**UBE2G2, UBC core domain-containing protein, Gallus gallus [E1C9E7]**

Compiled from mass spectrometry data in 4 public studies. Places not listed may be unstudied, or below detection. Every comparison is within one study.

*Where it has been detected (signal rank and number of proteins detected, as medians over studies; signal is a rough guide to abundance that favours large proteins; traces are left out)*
chondrogenic micromass culture [#3800 of 5900 (1 study)]
DT40 cells [#4000 of 6100 (1 study)]
midbrain [#3900 of 5800 (1 study)]

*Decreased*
chondrogenic micromass cultures from chicken embryonic limb bud chondroprogenitor cells | day 15 vs day 1 of chondrogenic culture | 1.8x (n=3)
chondrogenic micromass cultures from chicken embryonic limb bud chondroprogenitor cells | day 6 vs day 1 of chondrogenic culture | 2.5x (n=3)

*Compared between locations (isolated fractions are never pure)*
Gallus gallus embryo cells | migrasomes (collagen) vs cell body | 2x lower (n=3)
Gallus gallus embryo cells | migrasomes (trypsin) vs cell body | 2.3x lower (n=2)